## glnQ Glutamine transport ATP-binding protein GlnQ in Escherichia coli

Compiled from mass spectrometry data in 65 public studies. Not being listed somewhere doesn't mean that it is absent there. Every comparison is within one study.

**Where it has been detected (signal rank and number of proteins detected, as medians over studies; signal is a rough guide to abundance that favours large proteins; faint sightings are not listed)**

* biofilm; no. 600 of 2100 (2 studies, 570 to 630)
* cultured cells (Escherichia coli with Escherichia virus T7); no. 700 of 2700 (1 study)
* cultured cells (Escherichia coli with Piromyces finnis); no. 560 of 1600 (1 study)
* cultured cells (Escherichia coli with Eggerthella lenta); no. 520 of 1300 (1 study)
* cultured cells; no. 730 of 1800 (53 studies, middle half 530 to 920)
* cultured cells (Escherichia coli with Escherichia phage hildybeyeler); no. 1200 of 2400 (1 study)

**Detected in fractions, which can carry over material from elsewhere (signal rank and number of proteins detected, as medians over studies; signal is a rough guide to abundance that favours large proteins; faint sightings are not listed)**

* cultured cells, membrane vesicles, gradient fraction 4; no. 260 of 2000 (1 study)
* cultured cells, membrane vesicles, gradient fraction 5; no. 270 of 2000 (1 study)
* cultured cells, membrane vesicles, gradient fraction 3; no. 250 of 1600 (1 study)
* cultured cells, protein aggregates; no. 320 of 2400 (1 study)
* cultured cells, membranes; no. 270 of 1600 (2 studies, 160 to 390)
* cultured cells, membrane vesicles, gradient fraction 6; no. 320 of 2000 (1 study)
* cultured cells, insoluble fraction; no. 340 of 2000 (2 studies, 170 to 510)
* cultured cells, 50S ribosomal particles; no. 230 of 860 (1 study)
* cultured cells, membrane vesicles, gradient fraction 7; no. 410 of 2000 (1 study)
* cultured cells, 40S particles; no. 310 of 1000 (1 study)
* cultured cells, membrane vesicles, gradient fraction 11; no. 430 of 1900 (1 study)
* cultured cells, soluble high molecular weight fraction; no. 440 of 1800 (1 study)
* cultured cells, membrane vesicles, gradient fraction 8; no. 520 of 2000 (1 study)

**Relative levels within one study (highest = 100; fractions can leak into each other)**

* fractions of cultured cells: membrane vesicles, gradient fraction 4 100, membrane vesicles, gradient fraction 3 91, membrane vesicles, gradient fraction 5 89, membrane vesicles, gradient fraction 6 70, down to membrane vesicles 38
* fractions of cultured cells: Tris/Triton X-100-soluble fraction 100, Tris/SDS-soluble fraction 25

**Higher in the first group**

* Escherichia coli K-12 cells; norvaline added vs no addition, editing-deficient IleRS with clpB deletion: 1.5-fold (n=4)
* Escherichia coli K-12 DH5α cells grown in M9LB medium; exponential phase vs lag phase: 1.4-fold (n=3)
* Escherichia coli K-12 DH5α cells grown in M9LB medium; early stationary phase vs exponential phase: 1.7-fold (n=3)
* Escherichia coli K-12 MG1655 cells grown in Gutnick minimal medium and nitrogen-starved for 24 h; hfq deletion vs wild type: 1.6-fold (n=3)
* Escherichia coli ATCC 25922 grown to early stationary phase in Mueller-Hinton broth; nitroxoline-resistant mutant M7 vs wild type: 1.5-fold (n=4)
* Escherichia coli BW25113 cells grown anaerobically in LB with nitrate; 2,2'-dipyridyl (iron chelation) vs no chelator, in tusA deletion: 1.8-fold (n=3)
* engineered formatotrophic Escherichia coli K4 strains carrying the mevalonate pathway plasmid; evolved K4Me2 vs K4e parental strain, during mevalonate production: 1.6-fold (n=4)
* engineered formatotrophic Escherichia coli K4 strains; K4M* strain vs K4e parental strain: 2-fold (n=3)
* engineered formatotrophic Escherichia coli K4 strains; evolved K4Me1 vs K4e parental strain: 2.6-fold (n=3)
* engineered formatotrophic Escherichia coli K4 strains; evolved K4Me2 vs K4e parental strain: 2.7-fold (n=3)

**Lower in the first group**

* Escherichia coli clinical strain B36 cells; human serum vs RPMI medium, 2 h: 2.5-fold (n=6)
* Escherichia coli clinical strain MS14384 cells; human serum vs RPMI medium, 2 h: 1.6-fold (n=6)
* Escherichia coli clinical strain MS14387 cells; human serum vs RPMI medium, 2 h: 1.5-fold (n=6)
* uropathogenic Escherichia coli CFT073 cells grown in MOPS glucose minimal medium; aerobic vs anaerobic growth, wild type: 2.5-fold (n=3)
* Escherichia coli K-12 MG1655 cells grown in MOPS glucose minimal medium; aerobic vs anaerobic growth, wild type: 2.6-fold (n=3)
* Escherichia coli K-12 cells growing in LB; 90 min outgrowth vs stationary phase (0 min): 4-fold (n=2)

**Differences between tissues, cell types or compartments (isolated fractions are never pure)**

* Escherichia coli K-12 MG1655 cells grown in LB to early stationary phase; Tris/Triton X-100-soluble fraction vs Tris-soluble fraction: quantified only in Triton-soluble (n=3)
* Escherichia coli K-12 MG1655 cells grown in LB to early stationary phase; Tris/SDS-soluble fraction vs Tris-soluble fraction: quantified only in SDS-soluble (n=3)